**VIT_19s0014g01520 – DJ-1/PfpI domain-containing protein in Vitis vinifera**

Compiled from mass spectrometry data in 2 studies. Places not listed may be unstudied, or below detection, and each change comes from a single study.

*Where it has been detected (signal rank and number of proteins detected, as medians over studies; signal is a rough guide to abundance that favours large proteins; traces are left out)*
- leaf (Vitis vinifera with Grapevine red blotch virus): rank 710 of 3000 (1 study)
- leaf: rank 750 of 2900 (1 study)
- young leaf: rank 910 of 2400 (1 study)
- young leaf (Vitis vinifera with Grapevine red blotch virus): rank 1000 of 2400 (1 study)

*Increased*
- veraison vs pre-veraison, in berry mesocarp of Niagara Rosada grapevine: 4.8-fold (n=3)
- post-veraison vs pre-veraison, in berry mesocarp of Niagara Rosada grapevine: 5-fold (n=3)